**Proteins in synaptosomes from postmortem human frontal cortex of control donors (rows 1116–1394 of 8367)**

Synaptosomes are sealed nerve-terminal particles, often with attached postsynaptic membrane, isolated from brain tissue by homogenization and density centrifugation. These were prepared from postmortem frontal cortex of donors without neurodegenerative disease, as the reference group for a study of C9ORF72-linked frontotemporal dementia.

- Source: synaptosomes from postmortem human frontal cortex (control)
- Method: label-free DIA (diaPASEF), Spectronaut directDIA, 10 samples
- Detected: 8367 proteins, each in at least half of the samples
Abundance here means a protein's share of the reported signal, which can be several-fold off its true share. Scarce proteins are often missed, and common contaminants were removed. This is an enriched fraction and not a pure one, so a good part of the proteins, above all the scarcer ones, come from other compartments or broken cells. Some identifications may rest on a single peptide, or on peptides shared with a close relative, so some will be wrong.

| rank | symbol | protein name | amount (%) | known location |
| --- | --- | --- | --- | --- |
| 1116 | PDIA4 | Protein disulfide-isomerase A4 | 0.012 | endoplasmic reticulum and melanosome |
| 1117 | IPO13 | Importin-13 | 0.012 | cytoplasm and nucleus |
| 1118 | SH3GLB1 | Endophilin-B1 | 0.012 | cytoplasm and Golgi |
| 1119 | SKP1 | S-phase kinase-associated protein 1 | 0.012 |  |
| 1120 | ADAM22 | Disintegrin and metalloproteinase domain-containing protein 22 | 0.012 | cell membrane and cell projection |
| 1121 | PIP5K1C | Phosphatidylinositol 4-phosphate 5-kinase type-1 gamma | 0.012 | cell membrane and endomembrane system |
| 1122 | DBT | Lipoamide acyltransferase component of branched-chain alpha-keto acid dehydrogenase complex, mitochondrial | 0.012 | mitochondrion |
| 1123 | MTX1 | Metaxin-1 | 0.012 | membrane and mitochondrion |
| 1124 | PREP | Prolyl endopeptidase | 0.012 | cytoplasm |
| 1125 | ROCK2 | Rho-associated protein kinase 2 | 0.012 | cytoplasm and cell membrane |
| 1126 | SNAPIN | SNARE-associated protein Snapin | 0.012 | membrane and cytoplasm |
| 1127 | PPP1CB | Serine/threonine-protein phosphatase PP1-beta catalytic subunit | 0.012 | cytoplasm and nucleus |
| 1128 | MAP7D1 | MAP7 domain-containing protein 1 | 0.012 | cytoplasm and cytoskeleton |
| 1129 | STXBP6 | Syntaxin-binding protein 6 | 0.012 | cytoplasm and membrane |
| 1130 | SRSF1 | Serine/arginine-rich splicing factor 1 | 0.012 | cytoplasm and nucleus |
| 1131 | C1QBP | Complement component 1 Q subcomponent-binding protein, mitochondrial | 0.012 | mitochondrion and nucleus |
| 1132 | SBF1 | Myotubularin-related protein 5 | 0.012 | cytoplasm and perinuclear region |
| 1133 | LAMP1 | Lysosome-associated membrane glycoprotein 1 | 0.012 | lysosome and endosome membrane |
| 1134 | DLG1 | Disks large homolog 1 | 0.012 | cell membrane and basolateral cell membrane |
| 1135 | PADI2 | Protein-arginine deiminase type-2 | 0.012 | cytoplasm |
| 1136 | SUB1 | Activated RNA polymerase II transcriptional coactivator p15 | 0.012 | nucleus |
| 1137 | GPRIN1 | G protein-regulated inducer of neurite outgrowth 1 | 0.012 | cell membrane and cell projection |
| 1138 | CRKL | Crk-like protein | 0.012 |  |
| 1139 | PPP5C | Serine/threonine-protein phosphatase 5 | 0.012 | nucleus and cytoplasm |
| 1140 | TBC1D10B | TBC1 domain family member 10B | 0.012 | cytoplasm and cell membrane |
| 1141 | AP3D1 | AP-3 complex subunit delta-1 | 0.012 | cytoplasm and Golgi |
| 1142 | HDGFL3 | Hepatoma-derived growth factor-related protein 3 | 0.012 | nucleus |
| 1143 | RAB6D | Ras-related protein Rab-6D | 0.011 |  |
| 1144 | PSMA6 | Proteasome subunit alpha type-6 | 0.011 | cytoplasm and nucleus |
| 1145 | ATP1B4 | Protein ATP1B4 | 0.011 | nucleus |
| 1146 | ERC1 | ELKS/Rab6-interacting/CAST family member 1 | 0.011 | cytoplasm and cytoskeleton |
| 1147 | PEA15 | Astrocytic phosphoprotein PEA-15 | 0.011 | cytoplasm |
| 1148 | PCYOX1 | Prenylcysteine oxidase 1 | 0.011 | lysosome |
| 1149 | PGM2L1 | Glucose 1,6-bisphosphate synthase | 0.011 | cytoplasm and cytosol |
| 1150 | GLO1 | Lactoylglutathione lyase | 0.011 |  |
| 1151 | DYNC1LI1 | Cytoplasmic dynein 1 light intermediate chain 1 | 0.011 | cytoplasm and chromosome |
| 1152 | SRC | Proto-oncogene tyrosine-protein kinase Src | 0.011 | cell membrane and mitochondrion |
| 1153 | IARS2 | Isoleucine--tRNA ligase, mitochondrial | 0.011 | mitochondrion |
| 1154 | MCTS1 | Malignant T-cell-amplified sequence 1 | 0.011 | cytoplasm |
| 1155 | TTN | Titin | 0.011 | cytoplasm and nucleus |
| 1156 | PCYT2 | Ethanolamine-phosphate cytidylyltransferase | 0.011 |  |
| 1157 | NDRG1 | Protein NDRG1 | 0.011 | cytoplasm and cytosol |
| 1158 | G6PD | Glucose-6-phosphate 1-dehydrogenase | 0.011 | cytoplasm and cytosol |
| 1159 | TIMM44 | Mitochondrial import inner membrane translocase subunit TIM44 | 0.011 | mitochondrion |
| 1160 | ATP6AP2 | Renin receptor | 0.011 | endoplasmic reticulum and lysosome |
| 1161 | NDUFAB1 | Acyl carrier protein, mitochondrial | 0.011 | mitochondrion |
| 1162 | CRYL1 | Lambda-crystallin homolog | 0.011 | cytoplasm |
| 1163 | ARFGAP1 | ADP-ribosylation factor GTPase-activating protein 1 | 0.011 | cytoplasm and Golgi |
| 1164 | FKBP8 | Peptidyl-prolyl cis-trans isomerase FKBP8 | 0.011 | mitochondrion |
| 1165 | TAF15 | TATA-binding protein-associated factor 2N | 0.011 | nucleus and cytoplasm |
| 1166 | ACTR1B | Beta-centractin | 0.011 | cytoplasm and cytoskeleton |
| 1167 | TMSB4X | Thymosin beta-4 | 0.011 | cytoplasm and cytoskeleton |
| 1168 | VTA1 | Vacuolar protein sorting-associated protein VTA1 homolog | 0.011 | cytoplasm and endosome membrane |
| 1169 | RAB21 | Ras-related protein Rab-21 | 0.011 | endoplasmic reticulum and Golgi |
| 1170 | EFTUD2 | 116 kDa U5 small nuclear ribonucleoprotein component | 0.011 | nucleus |
| 1171 | TPD52L2 | Tumor protein D54 | 0.011 |  |
| 1172 | STXBP5 | Syntaxin-binding protein 5 | 0.011 | cytoplasm and cell membrane |
| 1173 | CSDE1 | Cold shock domain-containing protein E1 | 0.011 | cytoplasm and stress granule |
| 1174 | GSK3B | Glycogen synthase kinase-3 beta | 0.011 | cytoplasm and nucleus |
| 1175 | LINGO1 | Leucine-rich repeat and immunoglobulin-like domain-containing nogo receptor-interacting protein 1 | 0.011 | cell membrane |
| 1176 | PGAM5 | Serine/threonine-protein phosphatase PGAM5, mitochondrial | 0.011 | mitochondrion |
| 1177 | ANK1 | Ankyrin-1 | 0.011 | cytoplasm and cytoskeleton |
| 1178 | PLEKHA6 | Pleckstrin homology domain-containing family A member 6 | 0.011 |  |
| 1179 | DCTN2 | Dynactin subunit 2 | 0.011 | cytoplasm and cytoskeleton |
| 1180 | RPL9 | Large ribosomal subunit protein uL6 | 0.011 | cytoplasm |
| 1181 | EIF3C | Eukaryotic translation initiation factor 3 subunit C | 0.011 | cytoplasm |
| 1182 | SCAMP5 | Secretory carrier-associated membrane protein 5 | 0.011 | cell membrane and Golgi |
| 1183 | SLC6A11 | Sodium- and chloride-dependent GABA transporter 3 | 0.011 | cell membrane |
| 1184 | RAB31 | Ras-related protein Rab-31 | 0.011 | Golgi and early endosome |
| 1185 | KPNB1 | Importin subunit beta-1 | 0.011 | cytoplasm and nucleus |
| 1186 | ATP1B3 | Sodium/potassium-transporting ATPase subunit beta-3 | 0.011 | apical cell membrane and basolateral cell membrane |
| 1187 | NCSTN | Nicastrin | 0.011 | membrane and cytoplasmic vesicle membrane |
| 1188 | MAPRE1 | Microtubule-associated protein RP/EB family member 1 | 0.011 | cytoplasm and cytoskeleton |
| 1189 | CEPT1 | Choline/ethanolaminephosphotransferase 1 | 0.011 | endoplasmic reticulum and nucleus |
| 1190 | FYN | Tyrosine-protein kinase Fyn | 0.011 | cytoplasm and nucleus |
| 1191 | SRP14 | Signal recognition particle 14 kDa protein | 0.011 | cytoplasm |
| 1192 | OLFM1 | Noelin | 0.011 | secreted and synapse |
| 1193 | NDRG3 | Protein NDRG3 | 0.011 |  |
| 1194 | KSR2 | Kinase suppressor of Ras 2 | 0.011 | cytoplasm and membrane |
| 1195 | SARS1 | Serine--tRNA ligase, cytoplasmic | 0.011 | cytoplasm and nucleus |
| 1196 | NDUFB11 | NADH dehydrogenase [ubiquinone] 1 beta subcomplex subunit 11, mitochondrial | 0.011 | mitochondrion |
| 1197 | MYH9 | Myosin-9 | 0.011 | cytoplasm and cytoskeleton |
| 1198 | LIN7C | Protein lin-7 homolog C | 0.011 | cell membrane and basolateral cell membrane |
| 1199 | PSMD7 | 26S proteasome non-ATPase regulatory subunit 7 | 0.011 |  |
| 1200 | TULP4 | Tubby-related protein 4 | 0.011 | cytoplasm |
| 1201 | PRR36 | Proline-rich protein 36 | 0.011 |  |
| 1202 | MYL12B/MYL12A | Myosin regulatory light chain 12B | 0.011 |  |
| 1203 | AP3M2 | AP-3 complex subunit mu-2 | 0.011 | Golgi and cytoplasmic vesicle membrane |
| 1204 | CORO1B | Coronin-1B | 0.011 | cytoplasm and cytoskeleton |
| 1205 | DHRS7 | Dehydrogenase/reductase SDR family member 7 | 0.011 | endoplasmic reticulum |
| 1206 | PPP1R1B | Protein phosphatase 1 regulatory subunit 1B | 0.011 | cytoplasm |
| 1207 | ARL8A | ADP-ribosylation factor-like protein 8A | 0.011 | late endosome membrane and lysosome |
| 1208 | PPP1CA | Serine/threonine-protein phosphatase PP1-alpha catalytic subunit | 0.011 | cytoplasm and nucleus |
| 1209 | AKAP12 | A-kinase anchor protein 12 | 0.011 | cytoplasm and cell cortex |
| 1210 | GABBR2 | Gamma-aminobutyric acid type B receptor subunit 2 | 0.011 | cell membrane and postsynaptic cell membrane |
| 1211 | ACP1 | Low molecular weight phosphotyrosine protein phosphatase | 0.011 | cytoplasm |
| 1212 | GRIA2 | Glutamate receptor 2 | 0.011 | cell membrane and postsynaptic cell membrane |
| 1213 | SBDS | Ribosome maturation protein SBDS | 0.011 | cytoplasm and nucleus |
| 1214 | GLOD4 | Glyoxalase domain-containing protein 4 | 0.011 | mitochondrion |
| 1215 | PSMB6 | Proteasome subunit beta type-6 | 0.011 | cytoplasm and nucleus |
| 1216 | PON2 | Serum paraoxonase/arylesterase 2 | 0.011 | membrane |
| 1217 | GAD2 | Glutamate decarboxylase 2 | 0.011 | cytoplasm and cytosol |
| 1218 | RAB11FIP5 | Rab11 family-interacting protein 5 | 0.011 | cytoplasm and recycling endosome membrane |
| 1219 | PLEKHA1 | Pleckstrin homology domain-containing family A member 1 | 0.011 | cytoplasm and cell membrane |
| 1220 | PTGES2 | Prostaglandin E synthase 2 | 0.011 | Golgi and cytoplasm |
| 1221 | CHMP1B | Charged multivesicular body protein 1b | 0.011 | cytoplasm and cytosol |
| 1222 | ESYT1 | Extended synaptotagmin-1 | 0.011 | endoplasmic reticulum and cell membrane |
| 1223 | SORT1 | Sortilin | 0.011 | Golgi and endosome membrane |
| 1224 | SAR1A | Small COPII coat GTPase SAR1A | 0.011 | endoplasmic reticulum and Golgi |
| 1225 | IVD | Isovaleryl-CoA dehydrogenase, mitochondrial | 0.011 | mitochondrion |
| 1226 | N4BP2 | NEDD4-binding protein 2 | 0.011 | cytoplasm |
| 1227 | ATAT1 | Alpha-tubulin N-acetyltransferase 1 | 0.011 | cytoplasm and membrane |
| 1228 | AGAP3 | Arf-GAP with GTPase, ANK repeat and PH domain-containing protein 3 | 0.011 | cytoplasm |
| 1229 | SULT4A1 | Sulfotransferase 4A1 | 0.011 | cytoplasm |
| 1230 | PRKCSH | Glucosidase 2 subunit beta | 0.011 | endoplasmic reticulum |
| 1231 | ACAT2 | Acetyl-CoA acetyltransferase, cytosolic | 0.011 | cytoplasm and cytosol |
| 1232 | GSS | Glutathione synthetase | 0.011 |  |
| 1233 | TOR1AIP1 | Torsin-1A-interacting protein 1 | 0.01 | nucleus |
| 1234 | DIRAS1 | GTP-binding protein Di-Ras1 | 0.01 | cell membrane |
| 1235 | HAPLN4 | Hyaluronan and proteoglycan link protein 4 | 0.01 | secreted and extracellular space |
| 1236 | ENPP6 | Glycerophosphocholine cholinephosphodiesterase ENPP6 | 0.01 | cell membrane |
| 1237 | FABP7 | Fatty acid-binding protein, brain | 0.01 | cytoplasm |
| 1238 | PDCD6 | Programmed cell death protein 6 | 0.01 | endoplasmic reticulum and cytoplasmic vesicle |
| 1239 | COA3 | Cytochrome c oxidase assembly factor 3 homolog, mitochondrial | 0.01 | mitochondrion |
| 1240 | FUS | RNA-binding protein FUS | 0.01 | nucleus |
| 1241 | COASY | Bifunctional coenzyme A synthase | 0.01 | cytoplasm and mitochondrion |
| 1242 | IST1 | IST1 homolog | 0.01 | cytoplasmic vesicle and cytoplasm |
| 1243 | NDUFA11 | NADH dehydrogenase [ubiquinone] 1 alpha subcomplex subunit 11 | 0.01 | mitochondrion |
| 1244 | LRRC57 | Leucine-rich repeat-containing protein 57 | 0.01 | membrane |
| 1245 | CRACDL | CRACD-like protein | 0.01 |  |
| 1246 | EMD | Emerin | 0.01 | nucleus |
| 1247 | HSD17B10 | 3-hydroxyacyl-CoA dehydrogenase type-2 | 0.01 | mitochondrion |
| 1248 | RAB8B | Ras-related protein Rab-8B | 0.01 | cell membrane and cytoplasmic vesicle |
| 1249 | TOM1L2 | TOM1-like protein 2 | 0.01 |  |
| 1250 | PPP2R5C | Serine/threonine-protein phosphatase 2A 56 kDa regulatory subunit gamma isoform | 0.01 | nucleus and chromosome |
| 1251 | PPP3CB | Serine/threonine-protein phosphatase 2B catalytic subunit beta isoform | 0.01 | cytoplasm |
| 1252 | FUNDC2 | FUN14 domain-containing protein 2 | 0.01 | mitochondrion and nucleus |
| 1253 | CSNK2A1 | Casein kinase II subunit alpha | 0.01 | nucleus |
| 1254 | BLVRA | Biliverdin reductase A | 0.01 | cytoplasm and cytosol |
| 1255 | STOM | Stomatin | 0.01 | cell membrane and cytoplasm |
| 1256 | PDK3 | [Pyruvate dehydrogenase (acetyl-transferring)] kinase isozyme 3, mitochondrial | 0.01 | mitochondrion |
| 1257 | SLC25A20 | Mitochondrial carnitine/acylcarnitine carrier protein | 0.01 | mitochondrion |
| 1258 | UBE2V2 | Ubiquitin-conjugating enzyme E2 variant 2 | 0.01 |  |
| 1259 | LRRC4 | Leucine-rich repeat-containing protein 4 | 0.01 | membrane and postsynaptic cell membrane |
| 1260 | KCNAB2 | Voltage-gated potassium channel subunit beta-2 | 0.01 | cytoplasm and membrane |
| 1261 | H1-10 | Histone H1.10 | 0.01 | nucleus and chromosome |
| 1262 | PSMD3 | 26S proteasome non-ATPase regulatory subunit 3 | 0.01 |  |
| 1263 | RPS15 | Small ribosomal subunit protein uS19 | 0.01 | cytoplasm |
| 1264 | MAP2K4 | Dual specificity mitogen-activated protein kinase kinase 4 | 0.01 | cytoplasm and nucleus |
| 1265 | EPRS1 | Bifunctional glutamate/proline--tRNA ligase | 0.01 | cytoplasm and cytosol |
| 1266 | MADD | MAP kinase-activating death domain protein | 0.01 | cell membrane and cytoplasm |
| 1267 | MANF | Mesencephalic astrocyte-derived neurotrophic factor | 0.01 | secreted and endoplasmic reticulum |
| 1268 | CHDH | Choline dehydrogenase, mitochondrial | 0.01 | mitochondrion |
| 1269 | ARMC10 | Armadillo repeat-containing protein 10 | 0.0099 | endoplasmic reticulum and mitochondrion |
| 1270 | DDX3Y | ATP-dependent RNA helicase DDX3Y | 0.0099 | cytoplasm and nucleus |
| 1271 | PAFAH1B3 | Platelet-activating factor acetylhydrolase IB subunit alpha1 | 0.0099 | cytoplasm |
| 1272 | NTPCR | Cancer-related nucleoside-triphosphatase | 0.0099 |  |
| 1273 | CAMKK2 | Calcium/calmodulin-dependent protein kinase kinase 2 | 0.0099 | nucleus and cytoplasm |
| 1274 | PLLP | Plasmolipin | 0.0099 | cell membrane and myelin membrane |
| 1275 | AGAP1 | Arf-GAP with GTPase, ANK repeat and PH domain-containing protein 1 | 0.0099 | cytoplasm |
| 1276 | PTPN11 | Tyrosine-protein phosphatase non-receptor type 11 | 0.0099 | cytoplasm and nucleus |
| 1277 | RMDN3 | Regulator of microtubule dynamics protein 3 | 0.0099 | mitochondrion and cytoplasm |
| 1278 | ARF5 | ADP-ribosylation factor 5 | 0.0098 | Golgi and cytoplasm |
| 1279 | MTCL3 | Microtubule cross-linking factor 3 | 0.0098 | membrane |
| 1280 | CEP170B | Centrosomal protein of 170 kDa protein B | 0.0098 | cytoplasm and cytoskeleton |
| 1281 | KIAA0513 | Uncharacterized protein KIAA0513 | 0.0098 | cytoplasm |
| 1282 | WASF3 | Actin-binding protein WASF3 | 0.0098 | cytoplasm and cytoskeleton |
| 1283 | ARF4 | ADP-ribosylation factor 4 | 0.0098 | Golgi and membrane |
| 1284 | PSMC1 | 26S proteasome regulatory subunit 4 | 0.0098 | cytoplasm and nucleus |
| 1285 | TIMM50 | Mitochondrial import inner membrane translocase subunit TIM50 | 0.0097 | mitochondrion and nucleus |
| 1286 | HPCAL4 | Hippocalcin-like protein 4 | 0.0097 |  |
| 1287 | PLEKHB1 | Pleckstrin homology domain-containing family B member 1 | 0.0097 | membrane and cytoplasm |
| 1288 | PSMC5 | 26S proteasome regulatory subunit 8 | 0.0097 | cytoplasm and nucleus |
| 1289 | AQP1 | Aquaporin-1 | 0.0097 | cell membrane |
| 1290 | STRN | Striatin | 0.0097 | cytoplasm and membrane |
| 1291 | SYNCRIP | Heterogeneous nuclear ribonucleoprotein Q | 0.0097 | cytoplasm and microsome |
| 1292 | SLC25A46 | Mitochondrial outer membrane protein SLC25A46 | 0.0097 | mitochondrion |
| 1293 | SLC4A10 | Sodium-driven chloride bicarbonate exchanger | 0.0096 | basolateral cell membrane and apical cell membrane |
| 1294 | TMEM163 | Transmembrane protein 163 | 0.0096 | cytoplasmic vesicle and secretory vesicle |
| 1295 | TBC1D24 | TBC1 domain family member 24 | 0.0096 | cell membrane and cytoplasm |
| 1296 | ACSS1 | Acetyl-coenzyme A synthetase 2-like, mitochondrial | 0.0095 | mitochondrion |
| 1297 | COMT | Catechol O-methyltransferase | 0.0095 | cytoplasm and cell membrane |
| 1298 | NANS | N-acetylneuraminate-9-phosphate synthase | 0.0095 |  |
| 1299 | PMVK | Phosphomevalonate kinase | 0.0095 | cytoplasm and cytosol |
| 1300 | PRRT3 | Proline-rich transmembrane protein 3 | 0.0095 | membrane |
| 1301 | PGRMC2 | Membrane-associated progesterone receptor component 2 | 0.0095 | membrane and nucleus |
| 1302 | NT5DC3 | 5'-nucleotidase domain-containing protein 3 | 0.0094 |  |
| 1303 | PAFAH1B2 | Platelet-activating factor acetylhydrolase IB subunit alpha2 | 0.0094 | cytoplasm |
| 1304 | EPHA4 | Ephrin type-A receptor 4 | 0.0094 | cell membrane and cell projection |
| 1305 | NRXN3 | Neurexin-3 | 0.0094 | presynaptic cell membrane |
| 1306 | DIP2A | Disco-interacting protein 2 homolog A | 0.0094 | cell membrane and mitochondrion |
| 1307 | DNAJC11 | DnaJ homolog subfamily C member 11 | 0.0094 | mitochondrion |
| 1308 | SPTBN4 | Spectrin beta chain, non-erythrocytic 4 | 0.0094 | cytoplasm and cytoskeleton |
| 1309 | ENDOD1 | Endonuclease domain-containing 1 protein | 0.0094 | secreted |
| 1310 | TTYH1 | Protein tweety homolog 1 | 0.0093 | cell membrane |
| 1311 | TOMM20 | Mitochondrial import receptor subunit TOM20 homolog | 0.0093 | mitochondrion |
| 1312 | NUCKS1 | Nuclear ubiquitous casein and cyclin-dependent kinase substrate 1 | 0.0093 | nucleus and chromosome |
| 1313 | HEBP1 | Heme-binding protein 1 | 0.0093 | cytoplasm |
| 1314 | ALCAM | CD166 antigen | 0.0093 | cell membrane and cell projection |
| 1315 | DDX6 | Probable ATP-dependent RNA helicase DDX6 | 0.0093 | cytoplasm and p-body |
| 1316 | ANXA1 | Annexin A1 | 0.0093 | nucleus and cytoplasm |
| 1317 | COX8A | Cytochrome c oxidase subunit 8A, mitochondrial | 0.0092 | mitochondrion |
| 1318 | CKAP4 | Cytoskeleton-associated protein 4 | 0.0092 | endoplasmic reticulum and cell membrane |
| 1319 | AHSA1 | Activator of 90 kDa heat shock protein ATPase homolog 1 | 0.0092 | cytoplasm and cytosol |
| 1320 | KYAT3 | Kynurenine--oxoglutarate transaminase 3 | 0.0092 |  |
| 1321 | PPP1R9B | Neurabin-2 | 0.0092 | cytoplasm and cytoskeleton |
| 1322 | CIRBP | Cold-inducible RNA-binding protein | 0.0092 | nucleus and nucleoplasm |
| 1323 | COX7A1 | Cytochrome c oxidase subunit 7A1, mitochondrial | 0.0092 | mitochondrion |
| 1324 | DPYS | Dihydropyrimidinase | 0.0092 |  |
| 1325 | MYO18A | Unconventional myosin-XVIIIa | 0.0092 | Golgi and cytoplasm |
| 1326 | DPP10 | Inactive dipeptidyl peptidase 10 | 0.0092 | cell membrane |
| 1327 | SDHD | Succinate dehydrogenase [ubiquinone] cytochrome b small subunit, mitochondrial | 0.0092 | mitochondrion |
| 1328 | PNKD | Probable thioesterase PNKD | 0.0091 | cell membrane and mitochondrion |
| 1329 | UBL4A | Ubiquitin-like protein 4A | 0.0091 | cytoplasm and cytosol |
| 1330 | TMED10 | Transmembrane emp24 domain-containing protein 10 | 0.0091 | endoplasmic reticulum and Golgi |
| 1331 | HARS1 | Histidine--tRNA ligase, cytoplasmic | 0.0091 | cytoplasm |
| 1332 | CDS2 | Phosphatidate cytidylyltransferase 2 | 0.0091 | endoplasmic reticulum |
| 1333 | PNPLA4 | Patatin-like phospholipase domain-containing protein 4 | 0.0091 | mitochondrion |
| 1334 | WDR48 | WD repeat-containing protein 48 | 0.0091 | nucleus and cytoplasm |
| 1335 | MALSU1 | Mitochondrial assembly of ribosomal large subunit protein 1 | 0.0091 | mitochondrion |
| 1336 | TRIM3 | Tripartite motif-containing protein 3 | 0.0091 | cytoplasm and early endosome |
| 1337 | APRT | Adenine phosphoribosyltransferase | 0.0091 | cytoplasm |
| 1338 | FTH1 | Ferritin heavy chain | 0.009 | cytoplasm and lysosome |
| 1339 | BCKDHA | 2-oxoisovalerate dehydrogenase subunit alpha, mitochondrial | 0.009 | mitochondrion |
| 1340 | SLC1A6 | Excitatory amino acid transporter 4 | 0.009 | cell membrane |
| 1341 | LLGL1 | Lethal(2) giant larvae protein homolog 1 | 0.009 | early endosome membrane and Golgi |
| 1342 | CADM1 | Cell adhesion molecule 1 | 0.009 | cell membrane and synapse |
| 1343 | MBOAT7 | Membrane-bound acylglycerophosphatidylinositol O-acyltransferase MBOAT7 | 0.009 | endoplasmic reticulum |
| 1344 | EIF2AK2 | Interferon-induced, double-stranded RNA-activated protein kinase | 0.009 | cytoplasm and nucleus |
| 1345 | SLC44A2 | Choline transporter-like protein 2 | 0.009 | cell membrane and mitochondrion |
| 1346 | PPFIA2 | Liprin-alpha-2 | 0.009 | cytoplasm and cell surface |
| 1347 | CTTN | Src substrate cortactin | 0.009 | cytoplasm and cytoskeleton |
| 1348 | DGLUCY | D-glutamate cyclase, mitochondrial | 0.009 | mitochondrion |
| 1349 | CPT1A | Carnitine O-palmitoyltransferase 1, liver isoform | 0.009 | mitochondrion |
| 1350 | RDH13 | Retinol dehydrogenase 13 | 0.009 | mitochondrion |
| 1351 | DUSP3 | Dual specificity protein phosphatase 3 | 0.009 | nucleus and cytoplasm |
| 1352 | SAMM50 | Sorting and assembly machinery component 50 homolog | 0.0089 | mitochondrion and cytoplasm |
| 1353 | PPP1R7 | Protein phosphatase 1 regulatory subunit 7 | 0.0089 | nucleus |
| 1354 | MTDH | Protein LYRIC | 0.0089 | endoplasmic reticulum and nucleus |
| 1355 | NADK2 | NAD kinase 2, mitochondrial | 0.0089 | mitochondrion |
| 1356 | PLCD1 | 1-phosphatidylinositol 4,5-bisphosphate phosphodiesterase delta-1 | 0.0089 |  |
| 1357 | NDUFV3 | NADH dehydrogenase [ubiquinone] flavoprotein 3, mitochondrial | 0.0089 | mitochondrion |
| 1358 | ACSL3 | Fatty acid CoA ligase Acsl3 | 0.0089 | mitochondrion and peroxisome |
| 1359 | SEC23A | Protein transport protein Sec23A | 0.0089 | cytoplasmic vesicle and copii-coated vesicle membrane |
| 1360 | ERO1A | ERO1-like protein alpha | 0.0089 | endoplasmic reticulum and Golgi |
| 1361 | TMEM160 | Transmembrane protein 160 | 0.0089 | mitochondrion |
| 1362 | DDOST | Dolichyl-diphosphooligosaccharide--protein glycosyltransferase 48 kDa subunit | 0.0088 | endoplasmic reticulum |
| 1363 | TMEM126A | Transmembrane protein 126A | 0.0088 | mitochondrion |
| 1364 | POLK | DNA polymerase kappa | 0.0088 | nucleus |
| 1365 | MRPS23 | Small ribosomal subunit protein mS23 | 0.0088 | mitochondrion |
| 1366 | SNX12 | Sorting nexin-12 | 0.0088 | membrane |
| 1367 | PURB | Transcriptional regulator protein Pur-beta | 0.0088 | nucleus |
| 1368 | CAT | Catalase | 0.0088 | peroxisome |
| 1369 | ERBB2 | Receptor tyrosine-protein kinase erbB-2 | 0.0088 | cell membrane and cell projection |
| 1370 | EIF1AX | Eukaryotic translation initiation factor 1A, X-chromosomal | 0.0088 | cytoplasm |
| 1371 | COPS7A | COP9 signalosome complex subunit 7a | 0.0088 | cytoplasm and nucleus |
| 1372 | GDAP1L1 | Ganglioside-induced differentiation-associated protein 1-like 1 | 0.0088 |  |
| 1373 | GHITM | Growth hormone-inducible transmembrane protein | 0.0088 | mitochondrion |
| 1374 | EWSR1 | RNA-binding protein EWS | 0.0088 | nucleus and cytoplasm |
| 1375 | SEC62 | Translocation protein SEC62 | 0.0088 | endoplasmic reticulum |
| 1376 | GABRB2 | Gamma-aminobutyric acid receptor subunit beta-2 | 0.0088 | postsynaptic cell membrane and cell membrane |
| 1377 | RPS12 | Small ribosomal subunit protein eS12 | 0.0088 | cytoplasm and nucleus |
| 1378 | HSP90AA4P | Putative heat shock protein HSP 90-alpha A4 | 0.0088 | cytoplasm |
| 1379 | PTMA | Prothymosin alpha | 0.0088 | nucleus |
| 1380 | COPA | Coatomer subunit alpha | 0.0088 | cytoplasm and Golgi |
| 1381 | MT-CO3 | Cytochrome c oxidase subunit 3 | 0.0087 | mitochondrion |
| 1382 | QKI | KH domain-containing RNA-binding protein QKI | 0.0087 | nucleus and cytoplasm |
| 1383 | NCK2 | Cytoplasmic protein NCK2 | 0.0087 | cytoplasm and endoplasmic reticulum |
| 1384 | IGHA1 | Immunoglobulin heavy constant alpha 1 | 0.0087 | secreted and cell membrane |
| 1385 | TPRG1L | Tumor protein p63-regulated gene 1-like protein | 0.0087 | cytoplasmic vesicle and secretory vesicle |
| 1386 | ESYT2 | Extended synaptotagmin-2 | 0.0087 | cell membrane and endoplasmic reticulum |
| 1387 | HP | Haptoglobin | 0.0087 | secreted |
| 1388 | TJP1 | Tight junction protein 1 | 0.0087 | cell membrane and cell junction |
| 1389 | MYADM | Myeloid-associated differentiation marker | 0.0087 | membrane |
| 1390 | HSPA6 | Heat shock 70 kDa protein 6 | 0.0087 |  |
| 1391 | IPO5 | Importin-5 | 0.0087 | cytoplasm and nucleus |
| 1392 | PDE1A | Dual specificity calcium/calmodulin-dependent 3',5'-cyclic nucleotide phosphodiesterase 1A | 0.0087 |  |
| 1393 | XRCC6 | X-ray repair cross-complementing protein 6 | 0.0087 | nucleus and chromosome |
| 1394 | SEC61B | Protein transport protein Sec61 subunit beta | 0.0086 | endoplasmic reticulum |